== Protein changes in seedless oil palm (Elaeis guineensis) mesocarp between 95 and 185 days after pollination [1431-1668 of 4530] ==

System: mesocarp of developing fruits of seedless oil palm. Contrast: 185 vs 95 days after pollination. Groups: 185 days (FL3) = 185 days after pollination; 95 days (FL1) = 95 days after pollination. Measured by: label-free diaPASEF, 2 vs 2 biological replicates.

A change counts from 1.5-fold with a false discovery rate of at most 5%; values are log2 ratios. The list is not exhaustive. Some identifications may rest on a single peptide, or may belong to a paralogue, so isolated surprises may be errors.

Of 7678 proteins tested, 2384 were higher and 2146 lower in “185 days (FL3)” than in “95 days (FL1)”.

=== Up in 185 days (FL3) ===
ncbi_105053882 XP_010933513.1 pyruvate kinase isozyme G, chloroplastic | +1.9, 2/2 agree
ncbi_105059490 XP_029116167.1 transmembrane protein 120 homolog isoform X1 | +1.9, 2/2 agree
ncbi_105059450 XP_010941046.1 transketolase, chloroplastic | +1.9, 2/2 agree
ncbi_105042399 XP_019704893.1 ubiquitin carboxyl-terminal hydrolase 12 isoform X1 | +1.9, 2/2 agree
ncbi_105042742 XP_010918347.1 probable inactive ATP-dependent zinc metalloprotease FTSHI 1, chloroplastic isoform X1 | +1.9, 2/2 agree
ncbi_105050383 NP_001291355.1 probable homogentisate phytyltransferase 1, chloroplastic | +1.9, 2/2 agree
ncbi_105040300 XP_010915071.1 S-adenosylmethionine carrier 1, chloroplastic/mitochondrial | +1.9, 2/2 agree
ncbi_105041175 XP_010916334.1 ABC transporter G family member 7 | +1.9, 2/2 agree
ncbi_105047319 XP_010924499.1 protein ELC-like | +1.9, 2/2 agree
ncbi_105043668 XP_010919611.1 coatomer subunit alpha-1 | +1.9, 2/2 agree
ncbi_105046758 XP_010923770.1 actin-depolymerizing factor isoform X1 | +1.9, 2/2 agree
ncbi_105048368 XP_019707322.1 3-deoxy-manno-octulosonate cytidylyltransferase, mitochondrial | +1.9, 2/2 agree
ncbi_105043377 XP_019705619.1 SPX domain-containing membrane protein OsI_17046 | +1.9, 2/2 agree
ncbi_105052710 XP_010931932.1 glutathione synthetase, chloroplastic | +1.9, 2/2 agree
ncbi_105060333 XP_010942298.1 chloroplastic import inner membrane translocase subunit HP30-2 | +1.9, 2/2 agree
ncbi_105038842 XP_010913056.1 ER lumen protein-retaining receptor | +1.9, 2/2 agree
ncbi_105046425 XP_029120791.1 uncharacterized protein LOC105046425 isoform X1 | +1.9, 2/2 agree
ncbi_105033308 XP_019707464.1 peroxidase 5 | +1.9, 2/2 agree
ncbi_105049935 XP_010928044.1 ATP-dependent 6-phosphofructokinase 2 | +1.9, 2/2 agree
ncbi_105055425 XP_010935532.1 probable acyl-activating enzyme 5, peroxisomal isoform X1 | +1.9, 2/2 agree
ncbi_105033000 XP_010905916.1 bifunctional aspartate aminotransferase and glutamate/aspartate-prephenate aminotransferase | +1.9, 2/2 agree
ncbi_105046862 XP_010923905.1 probable nucleoredoxin 2 | +1.9, 2/2 agree
ncbi_105056910 XP_010937578.1 protein TOC75-3, chloroplastic | +1.9, 2/2 agree
ncbi_105051486 XP_010930271.1 tobamovirus multiplication protein 1 | +1.9, 2/2 agree
ncbi_105044252 XP_010920378.1 aspartate aminotransferase, cytoplasmic | +1.8, 2/2 agree
ncbi_105042650 XP_010918236.1 protein GRIP | +1.8, 2/2 agree
ncbi_105035569 XP_010909468.1 transportin-1 isoform X1 | +1.8, 2/2 agree
ncbi_105047293 XP_010924464.1 ATP-dependent 6-phosphofructokinase 3 | +1.8, 2/2 agree
ncbi_105054172 XP_010933920.1 CDGSH iron-sulfur domain-containing protein NEET | +1.8, 2/2 agree
ncbi_105058279 XP_019710654.1 LOW QUALITY PROTEIN: flavonol 3-sulfotransferase-like | +1.8, 2/2 agree
ncbi_105040952 XP_010916021.1 triose phosphate/phosphate translocator, chloroplastic | +1.8, 2/2 agree
ncbi_105051431 XP_010930184.1 biotin synthase, mitochondrial | +1.8, 2/2 agree
ncbi_105041328 XP_010916556.1 eukaryotic peptide chain release factor subunit 1-3 | +1.8, 2/2 agree
ncbi_105044732 XP_010921022.1 uncharacterized protein LOC105044732 | +1.8, 2/2 agree
ncbi_105049218 XP_010927098.1 uncharacterized protein PHLOEM PROTEIN 2-LIKE A4 | +1.8, 2/2 agree
ncbi_105049325 XP_010927249.1 uncharacterized protein LOC105049325 isoform X1 | +1.8, 2/2 agree
ncbi_105057393 XP_010938294.1 argininosuccinate lyase, chloroplastic | +1.8, 2/2 agree
ncbi_105055754 XP_010936021.1 cytochrome c1-2, heme protein, mitochondrial | +1.8, 2/2 agree
ncbi_105049779 XP_029121851.1 uncharacterized protein LOC105049779 isoform X1 | +1.8, 2/2 agree
ncbi_105049301 XP_010927211.1 UDP-sugar pyrophosphorylase | +1.8, 2/2 agree
ncbi_105052320 XP_010931394.1 26S proteasome regulatory subunit 6B homolog | +1.8, 2/2 agree
ncbi_105056662 XP_010937250.1 alanine aminotransferase 2 isoform X1 | +1.8, 2/2 agree
ncbi_105059068 XP_010940531.3 LOW QUALITY PROTEIN: protein TIC 100 | +1.8, 2/2 agree
ncbi_105043471 XP_010919331.1 uncharacterized protein LOC105043471 | +1.8, 2/2 agree
ncbi_105044786 XP_010921098.1 cationic peroxidase 1 | +1.8, 2/2 agree
ncbi_105032196 XP_010904876.1 persulfide dioxygenase ETHE1 homolog, mitochondrial isoform X1 | +1.8, 2/2 agree
ncbi_105045148 XP_010921618.1 probable acyl-CoA dehydrogenase IBR3 | +1.8, 2/2 agree
ncbi_105056179 XP_029123702.1 phosphatidylinositol transfer protein CSR1 isoform X1 | +1.8, 2/2 agree
ncbi_105052345 XP_010931423.1 ethanolamine-phosphate cytidylyltransferase | +1.8, 2/2 agree
ncbi_105034974 XP_019702720.1 rhodanese-like/PpiC domain-containing protein 12, chloroplastic isoform X1 | +1.8, 2/2 agree
ncbi_105054395 XP_029123560.1 carbon catabolite repressor protein 4 homolog 1 isoform X1 | +1.8, 2/2 agree
ncbi_105046286 XP_010923141.1 uncharacterized protein LOC105046286 | +1.8, 2/2 agree
ncbi_105054086 XP_010933793.1 ATPase family AAA domain-containing protein 1 | +1.8, 2/2 agree
ncbi_105034274 XP_010907658.1 sorbitol dehydrogenase | +1.8, 2/2 agree
ncbi_105044125 XP_010920221.1 LOW QUALITY PROTEIN: primary amine oxidase | +1.8, 2/2 agree
ncbi_105053413 XP_010932849.2 GDP-mannose 3,5-epimerase 2 | +1.8, 2/2 agree
ncbi_105045224 XP_010921726.1 acyl carrier protein 1, chloroplastic isoform X1 | +1.8, 2/2 agree
ncbi_105059865 XP_010941646.1 myosin-9 isoform X1 | +1.8, 2/2 agree
ncbi_105032982 XP_010905891.1 putative MO25-like protein At5g47540 isoform X1 | +1.8, 2/2 agree
ncbi_105048058 XP_010925548.1 transcription factor MYBS3 | +1.8, 2/2 agree
ncbi_105046460 XP_010923358.1 importin-5 | +1.8, 2/2 agree
ncbi_105032429 XP_010905183.1 transmembrane protein 184C | +1.8, 2/2 agree
ncbi_105050839 XP_010929321.1 coatomer subunit beta-1 | +1.8, 2/2 agree
ncbi_105054522 XP_010934353.2 chorismate synthase 2, chloroplastic | +1.8, 2/2 agree
ncbi_105033050 XP_010906000.1 arogenate dehydrogenase 2, chloroplastic | +1.8, 2/2 agree
ncbi_105048694 XP_010926402.1 methylcrotonoyl-CoA carboxylase beta chain, mitochondrial isoform X1 | +1.8, 2/2 agree
ncbi_105034085 XP_010907410.1 clathrin heavy chain 1 | +1.8, 2/2 agree
ncbi_105048159 XP_010925674.1 mannosyl-oligosaccharide 1,2-alpha-mannosidase MNS3 isoform X1 | +1.8, 2/2 agree
ncbi_105059590 XP_010941239.1 uncharacterized protein LOC105059590 | +1.8, 2/2 agree
ncbi_105060548 XP_010942619.1 switch-associated protein 70 | +1.8, 2/2 agree
ncbi_105042958 XP_010918637.1 4-coumarate--CoA ligase-like 1 | +1.8, 2/2 agree
ncbi_105058399 XP_010939624.1 elongation factor 1-alpha | +1.8, 2/2 agree
ncbi_105040030 XP_019704028.1 ATP-citrate synthase alpha chain protein 2 isoform X1 | +1.7, 2/2 agree
ncbi_105056984 XP_010937698.1 2-oxoglutarate dehydrogenase, mitochondrial | +1.7, 2/2 agree
ncbi_105058883 XP_010940244.1 uncharacterized protein LOC105058883 | +1.7, 2/2 agree

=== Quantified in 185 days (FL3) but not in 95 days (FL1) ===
ncbi_105047427 XP_010924643.1 vesicle-fusing ATPase | 2/2 replicates
ncbi_105040723 XP_010915681.1 putative anthocyanidin reductase | 2/2 replicates
ncbi_105034240 XP_010907607.1 long chain base biosynthesis protein 2a | 2/2 replicates
ncbi_105045975 XP_010922736.1 non-specific lipid-transfer protein 1 | 2/2 replicates
ncbi_105039849 XP_010914455.1 serine/arginine-rich splicing factor SR30 isoform X1 | 2/2 replicates
ncbi_105050553 XP_010928933.1 ethylene-responsive transcription factor 9 | 2/2 replicates
ncbi_105032902 XP_010905794.1 cinnamoyl-CoA reductase 1 | 2/2 replicates
ncbi_105048636 XP_029121477.1 putative bifunctional dihydrofolate reductase-thymidylate synthase | 2/2 replicates
ncbi_105041420 XP_010916695.1 bet1-like protein At4g14600 | 2/2 replicates
ncbi_105055927 XP_010936260.1 uncharacterized protein LOC105055927 | 2/2 replicates
ncbi_105057927 XP_010938952.1 NADPH-dependent aldehyde reductase-like protein, chloroplastic | 2/2 replicates
ncbi_105036141 XP_010910189.1 5'-adenylylsulfate reductase 3, chloroplastic | 2/2 replicates
ncbi_105034467 XP_019703642.1 uncharacterized protein LOC105034467 | 2/2 replicates
ncbi_105047819 XP_010925208.1 calcium-binding mitochondrial carrier protein SCaMC-1 isoform X1 | 2/2 replicates
ncbi_105045040 XP_029120419.1 protein FAM91A1 | 2/2 replicates
ncbi_105044830 XP_010921158.1 trans-cinnamate 4-monooxygenase | 2/2 replicates
ncbi_105048019 XP_010925503.1 ATP-dependent 6-phosphofructokinase 3 isoform X1 | 2/2 replicates
ncbi_105056790 XP_010937407.2 chitinase 2-like | 2/2 replicates
ncbi_105033216 XP_010906221.1 phytochrome C | 2/2 replicates
ncbi_105034616 XP_019703522.1 protein root UVB sensitive 6 | 2/2 replicates
ncbi_105038419 XP_010912533.1 serine hydroxymethyltransferase 7 | 2/2 replicates
ncbi_105052332 XP_019708942.1 protein PIN-LIKES 6 | 2/2 replicates
ncbi_105042170 XP_010917587.1 PRA1 family protein F2 | 2/2 replicates
ncbi_105057288 XP_010938161.1 glutathione S-transferase U8 | 2/2 replicates
ncbi_105050971 XP_010929507.1 uncharacterized protein LOC105050971 | 2/2 replicates
ncbi_105046573 XP_029118689.1 nudix hydrolase 20, chloroplastic isoform X1 | 2/2 replicates
ncbi_105032810 XP_010905683.1 peroxisomal membrane protein 11-3 | 2/2 replicates
ncbi_105059337 XP_010940898.1 uncharacterized protein LOC105059337 isoform X1 | 2/2 replicates
ncbi_105055728 XP_010935983.1 putative F-box protein PP2-B12 | 2/2 replicates
ncbi_105043243 XP_010919015.1 1-acyl-sn-glycerol-3-phosphate acyltransferase 1, chloroplastic | 2/2 replicates
ncbi_105044814 XP_010921136.1 nardilysin-like isoform X1 | 2/2 replicates
ncbi_105032984 XP_010905896.1 paladin isoform X1 | 2/2 replicates
ncbi_105036307 XP_029118010.1 cytochrome P450 71A1 | 2/2 replicates
ncbi_105055169 XP_010935213.1 choline/ethanolaminephosphotransferase 1 isoform X1 | 2/2 replicates
ncbi_105034743 XP_010908310.1 probable carboxylesterase 15 | 2/2 replicates
ncbi_105053546 XP_010933057.1 uncharacterized protein LOC105053546 isoform X1 | 2/2 replicates
ncbi_105039492 XP_010913959.1 fimbrin-4 | 2/2 replicates
ncbi_105049921 XP_010928021.1 copper transporter 1 | 2/2 replicates
ncbi_105046297 XP_019705856.1 probable amino-acid acetyltransferase NAGS1, chloroplastic | 2/2 replicates
ncbi_105052929 XP_010932217.1 probable isoaspartyl peptidase/L-asparaginase 2 | 2/2 replicates
ncbi_105040227 XP_010914954.1 protein FAR1-RELATED SEQUENCE 5 | 2/2 replicates
ncbi_105053444 XP_010932900.1 glu S.griseus protease inhibitor-like | 2/2 replicates
ncbi_105050332 XP_010928606.1 caffeoyl-CoA O-methyltransferase | 2/2 replicates
ncbi_105048879 XP_010926657.1 60S ribosomal protein L32-1 | 2/2 replicates
ncbi_105038539 XP_010912681.1 uncharacterized protein LOC105038539 | 2/2 replicates
ncbi_105041155 XP_010916302.1 EEF1A lysine methyltransferase 2 | 2/2 replicates
ncbi_12079461 YP_006073096.1 RNA polymerase beta subunit | 2/2 replicates
ncbi_105033320 XP_010906365.1 uncharacterized protein LOC105033320 isoform X1 | 2/2 replicates
ncbi_105045331 XP_010921875.1 probable glycerol-3-phosphate dehydrogenase | 2/2 replicates
ncbi_105043423 XP_010919264.1 E3 ubiquitin-protein ligase At1g12760 isoform X2 | 2/2 replicates
ncbi_105056393 XP_010936875.1 probable histidine kinase 4 | 2/2 replicates
ncbi_105051697 XP_010930555.1 cullin-associated NEDD8-dissociated protein 1 | 2/2 replicates
ncbi_105054932 XP_010934886.1 dynamin-related protein 1E | 2/2 replicates
ncbi_105050327 XP_010928601.1 aldehyde dehydrogenase family 2 member B7, mitochondrial | 2/2 replicates
ncbi_105039779 XP_010914347.1 nuclear pore complex protein NUP107 isoform X1 | 2/2 replicates
ncbi_105057168 XP_010937962.1 N-terminal acetyltransferase B complex auxiliary subunit NAA25 isoform X1 | 2/2 replicates
ncbi_105043206 XP_010918971.1 ethylene-responsive transcription factor 1B | 2/2 replicates
ncbi_105052521 XP_010931655.1 serine/arginine-rich splicing factor SR30 isoform X1 | 2/2 replicates
ncbi_105043204 XP_010918964.1 beta-amylase 1, chloroplastic | 2/2 replicates
ncbi_105056069 XP_010936438.1 MADS-box protein EJ2 | 2/2 replicates
ncbi_105039306 XP_010913716.1 coatomer subunit beta-1 | 2/2 replicates
ncbi_105050119 XP_010928306.1 translocase of chloroplast 90, chloroplastic isoform X1 | 2/2 replicates
ncbi_105033975 XP_029117293.1 uncharacterized protein LOC105033975 isoform X2 | 2/2 replicates
ncbi_105050888 XP_019707924.1 L-arabinokinase | 2/2 replicates
ncbi_105038681 XP_010912861.1 AUGMIN subunit 6 isoform X1 | 2/2 replicates
ncbi_105044382 XP_010920551.1 uncharacterized protein C24B11.05 | 2/2 replicates
ncbi_105036305 XP_010910370.1 60S ribosomal protein L32-1 | 2/2 replicates
ncbi_105048473 XP_010926084.1 dihydroflavonol 4-reductase | 2/2 replicates
ncbi_105047329 XP_010924517.1 O-acyltransferase WSD1 isoform X1 | 2/2 replicates
ncbi_105056491 XP_010937010.1 protein NRT1/ PTR FAMILY 8.3 | 2/2 replicates
ncbi_105053504 XP_029122982.1 DNA polymerase delta small subunit isoform X1 | 2/2 replicates
ncbi_105048133 XP_019707365.1 uncharacterized protein LOC105048133 isoform X1 | 2/2 replicates
ncbi_105055860 XP_019709889.1 ACT domain-containing protein ACR1 isoform X1 | 2/2 replicates
ncbi_105043173 XP_029119806.1 pullulanase 1, chloroplastic isoform X1 | 2/2 replicates
ncbi_105057740 XP_019710382.1 glucan endo-1,3-beta-glucosidase-like | 2/2 replicates

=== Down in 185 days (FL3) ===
ncbi_105046508 XP_010923400.1 protein TIME FOR COFFEE isoform X1 | -1.9, 2/2 agree
ncbi_105049672 XP_010927707.1 ribulose-phosphate 3-epimerase, cytoplasmic isoform | -1.9, 2/2 agree
ncbi_105054453 XP_010934256.1 cyanate hydratase isoform X1 | -1.9, 2/2 agree
ncbi_105047682 XP_010925022.1 heterogeneous nuclear ribonucleoprotein Q isoform X1 | -1.9, 2/2 agree
ncbi_105037730 XP_010911662.2 peroxidase 5-like | -1.9, 2/2 agree
ncbi_105042586 XP_010918174.1 coiled-coil domain-containing protein 124 isoform X1 | -1.9, 2/2 agree
ncbi_105045684 XP_010922351.1 KIN17-like protein | -1.9, 2/2 agree
ncbi_105045668 XP_010922334.1 mitochondrial import inner membrane translocase subunit Tim9 | -1.9, 2/2 agree
ncbi_105034754 XP_010908321.1 30S ribosomal protein S17, chloroplastic | -1.9, 2/2 agree
ncbi_105033674 XP_010906869.1 probable WRKY transcription factor 4 | -1.9, 2/2 agree
ncbi_105048050 XP_010925542.2 protease Do-like 1, chloroplastic | -1.9, 2/2 agree
ncbi_105035476 XP_010909345.1 protein HGV2 isoform X1 | -1.9, 2/2 agree
ncbi_105058713 XP_010940035.1 uncharacterized protein LOC105058713 | -1.9, 2/2 agree
ncbi_105052896 XP_010932178.1 40S ribosomal protein S15 | -1.9, 2/2 agree
ncbi_105052841 XP_010932095.1 AT-hook motif nuclear-localized protein 10 | -1.9, 2/2 agree
ncbi_105060170 XP_010942080.1 early nodulin-like protein 3 | -1.9, 2/2 agree
ncbi_105048331 XP_010925924.1 putative ubiquitin-conjugating enzyme E2 38 | -1.9, 2/2 agree
ncbi_105055761 XP_010936035.1 probable inactive histone-lysine N-methyltransferase SUVR2 | -1.9, 2/2 agree
ncbi_105048529 XP_019703269.1 50S ribosomal protein L31, chloroplastic | -1.9, 2/2 agree
ncbi_105040281 XP_010915042.1 nuclear pore complex protein NUP50A | -1.9, 2/2 agree
ncbi_105045174 XP_010921648.1 pectinesterase-like | -1.9, 2/2 agree
ncbi_105032191 XP_029116786.1 putative oligosaccharyltransferase complex subunit CG9662 | -1.9, 2/2 agree
ncbi_105056081 XP_010936457.1 protein SPIRAL1-like 3 | -1.9, 2/2 agree
ncbi_105050479 XP_010928827.2 LOW QUALITY PROTEIN: zinc finger CCCH domain-containing protein 31 | -1.9, 2/2 agree
ncbi_105051136 XP_010929739.1 ankyrin repeat and SAM domain-containing protein 6 | -1.9, 2/2 agree
ncbi_105033527 XP_010906684.1 WD repeat-containing protein 43 isoform X1 | -1.9, 2/2 agree
ncbi_105055051 XP_010935053.1 triosephosphate isomerase, chloroplastic | -1.9, 2/2 agree
ncbi_105033314 XP_010906354.2 LOW QUALITY PROTEIN: protein YABBY 2 | -1.9, 2/2 agree
ncbi_105040884 XP_010915925.1 plasma membrane-associated cation-binding protein 1 | -1.9, 2/2 agree
ncbi_105055445 XP_010935932.1 protein MLN51 homolog isoform X1 | -1.9, 2/2 agree
ncbi_105052074 XP_010931079.1 uncharacterized protein LOC105052074 | -1.9, 2/2 agree
ncbi_105052673 XP_010931875.1 multiple organellar RNA editing factor 9, chloroplastic isoform X1 | -1.9, 2/2 agree
ncbi_105040798 XP_029119117.1 chaperone protein DnaJ isoform X1 | -1.9, 2/2 agree
ncbi_105048882 XP_010926660.1 HMG-Y-related protein A | -1.8, 2/2 agree
ncbi_105033536 XP_029117189.1 putative ankyrin repeat protein RF_0381 isoform X1 | -1.8, 2/2 agree
ncbi_105047371 XP_010924587.1 uncharacterized protein LOC105047371 isoform X1 | -1.8, 2/2 agree
ncbi_105040382 XP_010915174.1 17.1 kDa class II heat shock protein | -1.8, 2/2 agree
ncbi_105049713 XP_019708007.1 glutamic acid-rich protein isoform X1 | -1.8, 2/2 agree
ncbi_105054931 XP_010934885.1 haloacid dehalogenase-like hydrolase domain-containing protein Sgpp | -1.8, 2/2 agree
ncbi_105035979 XP_010910002.1 alpha-galactosidase 1 | -1.8, 2/2 agree
ncbi_105055911 XP_010936237.1 tubulin alpha chain | -1.8, 2/2 agree
ncbi_105060351 XP_010942321.1 respiratory burst oxidase homolog protein C | -1.8, 2/2 agree
ncbi_105055017 XP_010935006.1 18.9 kDa heat shock protein | -1.8, 2/2 agree
ncbi_105046188 XP_010923011.1 probably inactive leucine-rich repeat receptor-like protein kinase IMK2 | -1.8, 2/2 agree
ncbi_105037657 XP_010911601.2 probable mannitol dehydrogenase | -1.8, 2/2 agree
ncbi_105037826 XP_010911747.1 probable histone H2A.2 | -1.8, 2/2 agree
ncbi_105035700 XP_010909653.1 zinc finger CCCH domain-containing protein 13 isoform X1 | -1.8, 2/2 agree
ncbi_105047157 XP_010924265.1 50S ribosomal protein L12, chloroplastic-like | -1.8, 2/2 agree
ncbi_105051566 XP_010930371.1 uncharacterized protein LOC105051566 | -1.8, 2/2 agree
ncbi_105054243 XP_010934027.1 nascent polypeptide-associated complex subunit alpha-like protein 4 | -1.8, 2/2 agree
ncbi_105060337 XP_010942303.1 basic transcription factor 3 | -1.8, 2/2 agree
ncbi_105057603 XP_010938557.1 aspartyl protease AED3 | -1.8, 2/2 agree
ncbi_105048886 XP_010926668.1 RGG repeats nuclear RNA binding protein A | -1.8, 2/2 agree
ncbi_105033883 XP_010907155.1 60S acidic ribosomal protein P2B | -1.8, 2/2 agree
ncbi_105032340 XP_010905071.1 splicing factor U2af large subunit B isoform X1 | -1.8, 2/2 agree
ncbi_105032940 XP_010905845.1 uncharacterized protein LOC105032940 | -1.8, 2/2 agree
ncbi_105042885 XP_010918546.1 tubulin beta chain | -1.8, 2/2 agree
ncbi_105048476 XP_010926083.1 G-type lectin S-receptor-like serine/threonine-protein kinase At1g34300 | -1.8, 2/2 agree
ncbi_105034485 XP_010907974.2 LOW QUALITY PROTEIN: CSC1-like protein ERD4 | -1.8, 2/2 agree
ncbi_105036261 XP_010910325.1 nascent polypeptide-associated complex subunit beta | -1.8, 2/2 agree
ncbi_105038509 XP_029118405.1 multiple organellar RNA editing factor 1, mitochondrial isoform X1 | -1.8, 2/2 agree
ncbi_105048155 XP_010925670.1 uncharacterized protein LOC105048155 | -1.8, 2/2 agree
ncbi_105048172 XP_010925690.1 LOW QUALITY PROTEIN: transcription factor GTE4-like | -1.8, 2/2 agree
ncbi_105043933 XP_010919963.1 uncharacterized protein LOC105043933 | -1.8, 2/2 agree
ncbi_105037604 XP_010911576.1 PITH domain-containing protein 1 isoform X1 | -1.8, 2/2 agree
ncbi_105053864 XP_010933482.1 abscisic acid receptor PYR1 | -1.8, 2/2 agree
ncbi_105058197 XP_010939356.1 protein Asterix | -1.8, 2/2 agree
ncbi_105036144 XP_010910192.1 protein FRIGIDA | -1.8, 2/2 agree
ncbi_105035480 XP_010909351.2 protein CHLOROPLAST ENHANCING STRESS TOLERANCE, chloroplastic | -1.8, 2/2 agree
ncbi_105044625 XP_010920885.1 serine carboxypeptidase-like 27 | -1.8, 2/2 agree
ncbi_105033345 XP_010906407.1 probable carboxylesterase 17 | -1.8, 2/2 agree
ncbi_105045718 XP_010922388.1 coatomer subunit zeta-1 isoform X1 | -1.8, 2/2 agree
ncbi_105034635 XP_010908156.1 organelle RRM domain-containing protein 2, mitochondrial | -1.8, 2/2 agree
ncbi_105054818 XP_010934712.1 uncharacterized protein LOC105054818 isoform X1 | -1.8, 2/2 agree
ncbi_105052620 XP_010931785.2 pentatricopeptide repeat-containing protein At4g21065 | -1.8, 2/2 agree
ncbi_105045063 XP_010921526.1 disease resistance RPP8-like protein 3 | -1.8, 2/2 agree

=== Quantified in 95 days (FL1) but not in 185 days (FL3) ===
ncbi_105035104 XP_010908821.1 CCG-binding protein 1 | 2/2 replicates
ncbi_105056142 XP_010936531.1 isoflavone 2'-hydroxylase | 2/2 replicates
ncbi_105033358 XP_010906422.1 uncharacterized protein LOC105033358 | 2/2 replicates
ncbi_105048709 | 2/2 replicates
ncbi_105051512 XP_010930297.1 FRIGIDA-like protein 3 | 2/2 replicates
ncbi_105033397 XP_010906476.1 FRIGIDA-like protein 4a | 2/2 replicates
ncbi_105058700 XP_010940015.1 protein MOTHER of FT and TFL1 homolog 1 | 2/2 replicates
ncbi_105056702 XP_010937308.1 protein TIFY 10a | 2/2 replicates
ncbi_105055156 XP_010935202.1 thiosulfate sulfurtransferase 16, chloroplastic isoform X1 | 2/2 replicates
ncbi_105039047 XP_010913324.1 ESCRT-related protein CHMP1 | 2/2 replicates
ncbi_105050746 XP_010929182.1 protein HEADING DATE REPRESSOR 1 | 2/2 replicates
ncbi_105043594 XP_010919477.1 monocopper oxidase-like protein SKU5 | 2/2 replicates